# spuB Probable glutamine synthetase in Pseudomonas aeruginosa [Q9I6J3]

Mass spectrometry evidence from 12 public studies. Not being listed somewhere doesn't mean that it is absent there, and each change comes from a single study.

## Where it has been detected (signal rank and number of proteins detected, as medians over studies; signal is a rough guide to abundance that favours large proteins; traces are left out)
cultured cells (Pseudomonas aeruginosa with Pseudomonas phage phiKZ)	no. 660 of 3300 (1 study)
cultured cells	no. 860 of 3100 (10 studies, middle half 630 to 880)
cultured cells (Pseudomonas aeruginosa with Pseudomonas phage WCHPA-P1)	no. 1100 of 3400 (1 study)

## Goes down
Pseudomonas aeruginosa UCBPP-PA14 cells in MOPS minimal medium | nutrient-replete growth vs 48 h nitrogen starvation | 2.7× (n=4)

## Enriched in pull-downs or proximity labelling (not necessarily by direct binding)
probe-labelled, biotin-enriched proteins from Pseudomonas aeruginosa PAO1 cells | heme probe IW39 vs DMSO, cells grown in minimal medium | 3.7× (n=4)